## Proteins of the primary motor cortex of wild boar (Sus scrofa), from formalin-fixed paraffin-embedded tissue (1 to 273 of 821)

Proteins were extracted from formalin-fixed, paraffin-embedded sections of the left and right primary motor cortex of wild boars and identified by shotgun mass spectrometry. The primary motor cortex is the region of the cerebral cortex that issues commands for voluntary movement. Wild boars are the wild form of the same species as the domestic pig, so they serve as a reference for how domestication may have changed the brain. Fixation and paraffin embedding can reduce the recovery of some proteins compared with fresh tissue.

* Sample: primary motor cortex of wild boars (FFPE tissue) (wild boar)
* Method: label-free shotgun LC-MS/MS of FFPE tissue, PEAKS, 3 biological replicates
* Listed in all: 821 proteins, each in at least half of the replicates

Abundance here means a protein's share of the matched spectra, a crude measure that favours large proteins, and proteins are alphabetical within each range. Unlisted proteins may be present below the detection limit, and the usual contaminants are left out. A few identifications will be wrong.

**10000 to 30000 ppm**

| gene | accession | protein |
| --- | --- | --- |
| ATP1A1 | A0A4X1SUR0 | Sodium/potassium-transporting ATPase subunit alpha |
| HK1 | F1SUF2 | hexokinase |
| SPTAN1 | A0A286ZXS0 | Spectrin alpha, non-erythrocytic 1 |
| SPTBN1 | A0A287BDN2 | Spectrin beta chain |

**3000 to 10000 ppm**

| gene name | accession | description |
| --- | --- | --- |
| ACTB | Q6QAQ1 | Actin, cytoplasmic 1 |
| ALDOC | A0A286ZWI1 | Fructose-bisphosphate aldolase |
| ANK2 | A0A5G2R203 | Ankyrin 2 |
| ANXA6 | F1S0V3 | Annexin |
| AP2A1 | F1RH60 | AP-2 complex subunit alpha |
| ATP1A2 | D2WKD8 | Sodium/potassium-transporting ATPase subunit alpha-2 |
| ATP1A3 | A0A286ZRK2 | Sodium/potassium-transporting ATPase subunit alpha |
| ATP2B2 | A0A287B705 | Calcium-transporting ATPase |
| ATP2B4 | A0A287APC7 | Calcium-transporting ATPase |
| ATP5F1A | P80021 | ATP synthase F(1) complex subunit alpha, mitochondrial |
| ATP5F1B | K7GLT8 | ATP synthase subunit beta |
| ATP6V1B2 | A0A4X1VDG8 | Vacuolar proton pump subunit B |
| BCAN | A0A287AHN9 | Brevican |
| CACNA2D1 | A0A287BIN3 | Calcium voltage-gated channel auxiliary subunit alpha2delta 1 |
| CADM2 | F1SK66 | Cell adhesion molecule 2 |
| CAMK2A | I3LNG5 | calcium/calmodulin-dependent protein kinase |
| CKB | Q29594 | Creatine kinase B-type |
| CLTC | I3LGD4 | Clathrin heavy chain |
| CNP | A0A287A9L8 | 2',3'-cyclic-nucleotide 3'-phosphodiesterase |
| CNTN1 | A0A287B9Q3 | Contactin-1 |
| DNM1 | I3LCZ7 | dynamin GTPase |
| DPYSL2 | F1RJT3 | Dihydropyrimidinase like 2 |
| DYNC1H1 | A0A287B9W3 | Dynein cytoplasmic 1 heavy chain 1 |
| ENO1 | A0A287B6S5 | phosphopyruvate hydratase |
| ENO2 | I3LCN1 | phosphopyruvate hydratase |
| GAPDH | P00355 | Glyceraldehyde-3-phosphate dehydrogenase |
| GDI1 | I3L893 | Rab GDP dissociation inhibitor |
| GFAP | F1RR02 | Glial fibrillary acidic protein |
| GLUD1 | P42174 | Glutamate dehydrogenase 1, mitochondrial |
| GNAO1 | A0A287A9G3 | G protein subunit alpha o1 |
| GOT1 | P00503 | Aspartate aminotransferase, cytoplasmic |
| HSP90AA1 | O02705 | Heat shock protein HSP 90-alpha |
| HSP90B1 | Q29092 | Endoplasmin |
| HSPA5 | A0A287BIL8 | 78 kDa glucose-regulated protein |
| HSPA8 | A0A286ZWK2 | Heat shock protein family A (Hsp70) member 8 |
| INA | F1S847 | Alpha-internexin |
| LDHB | P00336 | L-lactate dehydrogenase B chain |
| MAP1A | A0A287AYD5 | Microtubule associated protein 1A |
| MAP1B | A0A287BL20 | Microtubule associated protein 1B |
| MAP2 | A0A286ZLW8 | Microtubule-associated protein |
| MBP | A0A287BHD4 | Myelin basic protein |
| MDH1 | P11708 | Malate dehydrogenase, cytoplasmic |
| MDH2 | P00346 | Malate dehydrogenase, mitochondrial |
| MOG | A0A287A7V5 | Myelin-oligodendrocyte glycoprotein |
| NCAM1 | K7GPB6 | Neural cell adhesion molecule 1 |
| NCAM2 | A0A8D1GKA4 | Neural cell adhesion molecule 2 |
| NCAN | A0A8W4FKJ8 | Neurocan |
| NEFL | A0A287BNA7 | Neurofilament light chain |
| NFASC | A0A5G2QR89 | Neurofascin |
| NPEPPS | A0A5G2QES1 | Aminopeptidase |
| P62802 | P62802 | Histone H4 |
| PDIA3 | F6QA08 | Protein disulfide-isomerase |
| PGK1 | Q7SIB7 | Phosphoglycerate kinase 1 |
| PKM | A0A286ZI36 | Pyruvate kinase |
| PLEC | A0A287A8C7 | Plectin |
| PPIA | P62936 | Peptidyl-prolyl cis-trans isomerase A |
| PPP3CA | A0A5G2QAP9 | Serine/threonine-protein phosphatase |
| PRDX2 | A0A287BAZ6 | Peroxiredoxin 2 |
| PRKAR2B | A0A286ZNQ7 | Protein kinase cAMP-dependent type II regulatory subunit beta |
| PYGB | A0A287AT94 | Alpha-1,4 glucan phosphorylase |
| SLC25A6 | A0A5G2RDZ2 | ADP/ATP translocase |
| SNAP25 | A0A4X1US56 | Multifunctional fusion protein |
| SPTBN2 | A0A287B3A4 | Spectrin beta chain |
| STX1B | I3LIF3 | Syntaxin 1B |
| STXBP1 | F1RS11 | Syntaxin-binding protein 1 |
| THY1 | A0A287B2P9 | Thy-1 cell surface antigen |
| TNC | I3LUI4 | Tenascin C |
| TNR | A0A481CFE3 | Tenascin R |
| TPI1 | A0A288CFT0 | Triosephosphate isomerase |
| TUBA1B | Q2XVP4 | Tubulin alpha-1B chain |
| TUBB2A | A0A287AHL4 | Tubulin beta chain |
| TUBB4A | A0A480UV25 | Tubulin beta chain |
| VCP | P03974 | Transitional endoplasmic reticulum ATPase |
| VDAC1 | Q9MZ16 | Non-selective voltage-gated ion channel VDAC1 |
| VSNL1 | F2Z5E8 | Visinin like 1 |
| YWHAE | A0A287A2R9 | Tyrosine 3-monooxygenase/tryptophan 5-monooxygenase activation protein epsilon |

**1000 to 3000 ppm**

| gene | protein id | protein name |
| --- | --- | --- |
| A0A4X1SYQ3 | A0A4X1SYQ3 | EF-hand domain-containing protein |
| ACAT2 | A0A287AHQ0 | Acetyl-CoA acetyltransferase 2 |
| ACO2 | P16276 | Aconitate hydratase, mitochondrial |
| ACOT7 | A0A287BB59 | Acyl-CoA thioesterase 7 |
| ACTN4 | A0A287A4Q7 | Alpha-actinin-4 |
| ADD2 | I3L5B0 | Adducin 2 |
| AGRN | A0A286ZS39 | Agrin |
| ALDOA | A0A287BFY0 | Fructose-bisphosphate aldolase |
| ANXA5 | F2Z5C1 | Annexin |
| AP2B1 | A0A4X1T854 | AP complex subunit beta |
| APOE | P18650 | Apolipoprotein E |
| ARF3 | A0A287B5T6 | ADP-ribosylation factor |
| ARHGDIA | E7EI20 | Rho GDP-dissociation inhibitor 1 |
| ATP1B1 | P05027 | Sodium/potassium-transporting ATPase subunit beta-1 |
| ATP2A2 | P11607 | Sarcoplasmic/endoplasmic reticulum calcium ATPase 2 |
| ATP2B1 | P23220 | Plasma membrane calcium-transporting ATPase 1 |
| ATP5F1C | A0A8X9AEI6 | ATP synthase subunit gamma |
| ATP5F1D | A0A8D1AXG3 | ATP synthase F1 subunit delta |
| ATP5PO | Q2EN81 | ATP synthase peripheral stalk subunit OSCP, mitochondrial |
| ATP6V0A1 | F1S1D6 | V-type proton ATPase subunit a |
| ATP6V1A | Q29048 | V-type proton ATPase catalytic subunit A |
| BASP1 | A0A287ALA0 | Brain acid soluble protein 1 |
| CA2 | F1RXC2 | Carbonic anhydrase |
| CAND1 | F2Z5R6 | Cullin associated and neddylation dissociated 1 |
| CCT3 | A0A5G2Q9C7 | T-complex protein 1 subunit gamma |
| CD47 | A0A5G2R5L9 | Leukocyte surface antigen CD47 |
| CEND1 | Q29026 | Cell cycle exit and neuronal differentiation protein 1 |
| CFL1 | P10668 | Cofilin-1 |
| CKMT1 | Q29577 | Creatine kinase U-type, mitochondrial |
| CMPK1 | Q29561 | UMP-CMP kinase |
| CNTN2 | A0A287BG37 | Contactin 2 |
| CNTNAP1 | A0A4X1TZ75 | Contactin associated protein 1 |
| COX5A | F1SJ34 | Cytochrome c oxidase subunit 5A, mitochondrial |
| CPE | A1IU54 | Carboxypeptidase E |
| CRMP1 | A0A287BBD8 | Collapsin response mediator protein 1 |
| CRYAB | Q7M2W6 | Alpha-crystallin B chain |
| CRYM | F1RPC8 | Ketimine reductase mu-crystallin |
| CS | P00889 | Citrate synthase, mitochondrial |
| CTSD | A0A286ZX26 | Cathepsin D |
| DLAT | A0A5G2QLQ1 | Acetyltransferase component of pyruvate dehydrogenase complex |
| DLST | Q9N0F1 | Dihydrolipoyllysine-residue succinyltransferase component of 2-oxoglutarate dehydrogenase complex, mitochondrial |
| DNM1L | A0A287BMW9 | Dynamin-1-like protein |
| DPP6 | A0A5G2Q9N0 | Dipeptidyl aminopeptidase-like protein 6 |
| EEF1A1 | A0A286ZUI3 | Eukaryotic translation elongation factor 1 alpha 1 |
| EEF1A2 | B9W5V0 | Elongation factor 1-alpha |
| EEF1G | Q29387 | Elongation factor 1-gamma |
| EEF2 | A0A4X1VS57 | Eukaryotic translation elongation factor 2 |
| EIF4A2 | A0A4X1UGE4 | Eukaryotic initiation factor 4A-II |
| EPB41L3 | A0A287APA5 | Erythrocyte membrane protein band 4.1 like 3 |
| EPS15L1 | A0A287B5N2 | Epidermal growth factor receptor pathway substrate 15 like 1 |
| ETFB | Q6UAQ8 | Electron transfer flavoprotein subunit beta |
| FABP3 | O02772 | Fatty acid-binding protein, heart |
| FASN | I3LCW1 | Fatty acid synthase |
| FSCN1 | C0LZL0 | Fascin |
| FTL | P19133 | Ferritin light chain |
| GANAB | P79403 | Neutral alpha-glucosidase AB |
| GDA | A0A480QHA4 | Guanine deaminase |
| GDI2 | A0A5G2QSK4 | Rab GDP dissociation inhibitor |
| GLUL | P46410 | Glutamine synthetase |
| GNB1 | A0A4X1W8E1 | G protein subunit beta 1 |
| GOT2 | P00506 | Aspartate aminotransferase, mitochondrial |
| GPD2 | A0A286ZKW5 | Glycerol-3-phosphate dehydrogenase |
| GPI | P08059 | Glucose-6-phosphate isomerase |
| GPM6A | A0A8D0ZUK4 | Glycoprotein M6A |
| H1-2 | A0A8W4FCQ5 | Histone H2B |
| HAPLN1 | F1REZ1 | Hyaluronan and proteoglycan link protein 1 |
| HAPLN2 | F1RP37 | Hyaluronan and proteoglycan link protein 2 |
| HBA | P01965 | Hemoglobin subunit alpha |
| HBB | A0A5G2QRW3 | Globin family profile domain-containing protein |
| HDHD2 | F1RZX9 | Haloacid dehalogenase-like hydrolase domain-containing protein 2 |
| HPCA | Q06AT1 | Neuron-specific calcium-binding protein hippocalcin |
| HPRT1 | Q45FY6 | Hypoxanthine-guanine phosphoribosyltransferase |
| HSP90AB1 | F1RQU2 | Heat shock protein 90 alpha family class B member 1 |
| HSPA1B | Q6S4N2 | Heat shock 70 kDa protein 1B |
| HSPA9 | A0A287ADJ2 | Stress-70 protein, mitochondrial |
| HSPD1 | A0A8W4FMW6 | 60 kDa heat shock protein, mitochondrial |
| HSPE1 | F1SMZ6 | 10 kDa heat shock protein, mitochondrial |
| HSPH1 | F1RST0 | Heat shock protein 105 kDa |
| HYOU1 | F1SAI8 | Hypoxia up-regulated 1 |
| ICAM5 | F1S3K1 | Intercellular adhesion molecule 5 |
| IGSF8 | A0A4X1VP56 | Immunoglobulin superfamily member 8 |
| LDHA | P00339 | L-lactate dehydrogenase A chain |
| LETM1 | A0A8W4FB79 | Mitochondrial proton/calcium exchanger protein |
| LOC100622246 | A0A287BL83 | Carbonyl reductase (NADPH) |
| MAG | A0A5G2QRY2 | Myelin associated glycoprotein |
| NCDN | A0A287BK50 | Neurochondrin |
| NDUFS1 | A0A4X1V1H9 | NADH-ubiquinone oxidoreductase 75 kDa subunit, mitochondrial |
| NDUFV1 | A0A4X1SZP7 | NADH dehydrogenase [ubiquinone] flavoprotein 1, mitochondrial |
| NDUFV3 | A0A287AWH6 | NADH dehydrogenase [ubiquinone] flavoprotein 3, mitochondrial |
| NEFH | F1RFH3 | Neurofilament heavy chain |
| NEFM | F1RJU6 | Neurofilament medium polypeptide |
| NRCAM | A0A287BHG0 | Neuronal cell adhesion molecule |
| NRXN1 | A0A287BBP3 | Neurexin 1 |
| NRXN3 | A0A4X1T3G5 | Neurexin 3 |
| NSF | F1RRS3 | Vesicle-fusing ATPase |
| OGDH | K9IVI1 | 2-oxoglutarate dehydrogenase complex component E1 |
| OPCML | A0A8W4FNK2 | Opioid binding protein/cell adhesion molecule like |
| P4HB | G9F6X8 | Protein disulfide-isomerase |
| PAK1 | A0A5G2QRJ6 | non-specific serine/threonine protein kinase |
| PALM | Q2MJV8 | Paralemmin-1 |
| PARK7 | Q0R678 | protein deglycase |
| PCMT1 | P80895 | Protein-L-isoaspartate(D-aspartate) O-methyltransferase |
| PDIA6 | A0A4X1UE23 | Protein disulfide-isomerase A6 |
| PEA15 | A0A287AGA5 | Astrocytic phosphoprotein PEA-15 |
| PEBP1 | A0A4X1TTH9 | Phosphatidylethanolamine-binding protein 1 |
| PFKM | Q2HYU2 | ATP-dependent 6-phosphofructokinase, muscle type |
| PFN2 | I3L660 | Profilin |
| PHB1 | F2Z543 | Prohibitin |
| PHB2 | A0A5G2QT83 | Prohibitin |
| PHGDH | A5GFY8 | D-3-phosphoglycerate dehydrogenase |
| PLCB1 | A0A480K9S0 | 1-phosphatidylinositol 4,5-bisphosphate phosphodiesterase |
| PLD3 | A0A287AQV3 | 5'-3' exonuclease PLD3 |
| PLP1 | Q712P7 | Myelin proteolipid protein |
| PPIB | A0A286ZW70 | Peptidyl-prolyl cis-trans isomerase |
| PPP1R7 | A0A8D0TG57 | Protein phosphatase 1 regulatory subunit 7 |
| PPP2R1A | P54612 | Serine/threonine-protein phosphatase 2A 65 kDa regulatory subunit A alpha isoform |
| PRDX1 | F1S3U9 | Peroxiredoxin-1 |
| PRDX5 | A0A8D1L3X4 | Peroxiredoxin-5 |
| PRDX6 | Q9TSX9 | Peroxiredoxin-6 |
| PRKAR2A | A0A287AEK2 | Protein kinase cAMP-dependent type II regulatory subunit alpha |
| PSAP | I3LS26 | Prosaposin |
| PTPRZ1 | A0A287BQK7 | protein-tyrosine-phosphatase |
| PYGM | F1RQQ8 | Alpha-1,4 glucan phosphorylase |
| RAB10 | A0A4X1TSZ3 | RAB10, member RAS onco family |
| RAB11B | F2Z5J9 | RAB11B, member RAS onco family |
| RAB14 | Q52NJ6 | Ras-related protein Rab-14 |
| RAB1B/RAB1A | Q06AU7 | Ras-related protein Rab-1B |
| RAB2A | A0A480X841 | RAB2A, member RAS onco family |
| RAB3A | Q06AU3 | Ras-related protein Rab-3A |
| RAB6B | A0A5G2QQB0 | RAB6B, member RAS onco family |
| RALA | I3LAJ6 | RAS like proto-oncogene A |
| RAP1GDS1 | I3LQI9 | Rap1 GTPase-GDP dissociation stimulator 1 |
| RPS20 | A1XQU9 | Small ribosomal subunit protein uS10 |
| RPS3 | Q0Z8U2 | Small ribosomal subunit protein uS3 |
| RPS4X | A0A287B771 | 40S ribosomal protein S4 |
| RPSA | Q4GWZ2 | Small ribosomal subunit protein uS2 |
| S100A14 | F1SFV3 | Protein S100-A14 isoform X1 |
| SARS1 | F1S5Z3 | serine--tRNA ligase |
| SCARB2 | F1RYT3 | Lysosome membrane protein 2 |
| SCRN1 | A0A287B8Z9 | Secernin 1 |
| SEPTIN5 | A0A173G6H0 | Septin |
| SFXN1 | A5A761 | Sideroflexin-1 |
| SH3GL2 | A0A8D1Y277 | SH3 domain containing GRB2 like 2, endophilin A1 |
| SIRT2 | A0A5G2QQH9 | NAD-dependent protein deacetylase sirtuin-2 |
| SLC1A2 | A0A4X1SNF2 | Amino acid transporter |
| SLC1A3 | A0A8W4F8R6 | Amino acid transporter |
| SLC25A11 | F1RFX9 | Mitochondrial 2-oxoglutarate/malate carrier protein |
| SLC25A12 | F1S086 | Calcium-binding mitochondrial carrier protein Aralar1 |
| SLC25A22 | F1RYY8 | Mitochondrial glutamate carrier 1 isoform X1 |
| SLC25A3 | F1SQT3 | Solute carrier family 25 member 3 |
| SLC25A4 | A0A286ZIE8 | ADP/ATP translocase |
| SLC3A2 | A0A5G2R2T5 | Solute carrier family 3 member 2 |
| SNCA | Q3I5G7 | Alpha-synuclein |
| SOD1 | P04178 | Superoxide dismutase [Cu-Zn] |
| SPR | A0A480ZCU6 | Sepiapterin reductase |
| STMN1 | Q6DUB7 | Stathmin |
| STX1A | A0A5G2QVH0 | Syntaxin 1A |
| SYN1 | B7TY10 | Synapsin 1 |
| SYNJ1 | A0A287B624 | phosphoinositide 5-phosphatase |
| SYT1 | F1RYK1 | Synaptotagmin |
| TAGLN3 | A0A286ZKF7 | Transgelin-3 |
| TF | P09571 | Serotransferrin |
| TKT | A8U4R4 | Transketolase |
| TNNC2 | P02587 | Troponin C, skeletal muscle |
| TPPP | A0A286ZLY5 | Tubulin polymerization promoting protein |
| TPT1 | P61288 | Translationally-controlled tumor protein |
| TUBB3 | A0A5G2R693 | Tubulin beta chain |
| TUBB4B | A0A287A217 | Tubulin beta 4B class IVb |
| UBA1 | A0A5K1U589 | Ubiquitin-like modifier-activating enzyme 1 |
| UBC/UBA52 | P0CG68 | Polyubiquitin-C |
| UCHL1 | Q6SEG5 | Ubiquitin carboxyl-terminal hydrolase isozyme L1 |
| UQCRB | A0A286ZPR8 | Cytochrome b-c1 complex subunit 7 |
| UQCRC1 | F1SKM0 | Ubiquinol-cytochrome c reductase core protein 1 |
| VAMP2 | A0A5G2R276 | Vesicle associated membrane protein 2 |
| VAT1 | I3L9V2 | Synaptic vesicle membrane protein VAT-1 homolog |
| VCAN | F1SX62 | Versican |
| VDAC2 | Q9MZ15 | Non-selective voltage-gated ion channel VDAC2 |
| VIM | P02543 | Vimentin |
| YWHAG | F2Z4Z1 | 14-3-3 domain-containing protein |
| YWHAH | F2Z4Y1 | Tyrosine 3-monooxygenase/tryptophan 5-monooxygenase activation protein eta |
| YWHAQ | A0A5G2QZA1 | 14-3-3 protein theta |
| YWHAZ | A0A480PLY3 | 14-3-3 protein zeta/delta |

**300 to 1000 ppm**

| gene | accession | protein name |
| --- | --- | --- |
| ATP6V1D | A0A8D1QK84 | V-type proton ATPase subunit D |
| CCT4 | A0A4X1WBL9 | T-complex protein 1 subunit delta |
| MAOB | A0A8D1TQR3 | Amine oxidase |
| MAPK1 | A0A8W4FG96 | Mitogen-activated protein kinase |
| NDUFS3 | A0A286ZNN4 | NADH dehydrogenase [ubiquinone] iron-sulfur protein 3, mitochondrial |
| NHERF1 | B8XH67 | Na(+)/H(+) exchange regulatory cofactor NHE-RF |
| OXR1 | A0A480JWV7 | Oxidation resistance protein 1 |
| RAB7A | A0A286ZMP2 | RAB7A, member RAS onco family |
| RTN1 | I3L6J1 | Reticulon |
| S100A1 | K7GQ50 | Protein S100-A1 |
| TUBA4A | A0A286ZNY1 | Tubulin alpha chain |

The most abundant entries are typical of brain: the neuronal cytoskeleton (non-erythroid spectrins, MAP2, neurofilament light chain), the sodium–potassium pumps, energy-metabolism enzymes such as hexokinase 1 and brain creatine kinase, and synaptic proteins such as SNAP25 and STXBP1. Myelin proteins (MBP, CNP), the astrocyte marker GFAP and the perineuronal-net component tenascin R are also prominent.